# EMB2004 (RNI-like superfamily protein), Arabidopsis thaliana

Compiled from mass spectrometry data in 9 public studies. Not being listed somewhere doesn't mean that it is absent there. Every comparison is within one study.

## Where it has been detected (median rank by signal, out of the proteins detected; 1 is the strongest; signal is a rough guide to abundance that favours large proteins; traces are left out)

* seedling — #1800 of 3800 (5 studies, 1400 to 2500)
* seed — #3600 of 7800 (1 study)
* root — #2900 of 4800 (1 study)

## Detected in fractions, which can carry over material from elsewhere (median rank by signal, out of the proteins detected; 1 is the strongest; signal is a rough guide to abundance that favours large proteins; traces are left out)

* leaf, chloroplasts — #340 of 1400 (1 study)

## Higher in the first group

* imbibed (48 h) vs freshly harvested seeds, polysomal fraction [seeds of Arabidopsis thaliana accession Col-0]: 5.7× (n=3)

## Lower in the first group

* lincomycin vs untreated, in Col-0 [6-day-old Arabidopsis thaliana Col-0 seedlings]: 1.8× (n=3)
* lincomycin vs untreated, in gun1-102 mutant [6-day-old Arabidopsis thaliana gun1-102 mutant seedlings]: 1.9× (n=3)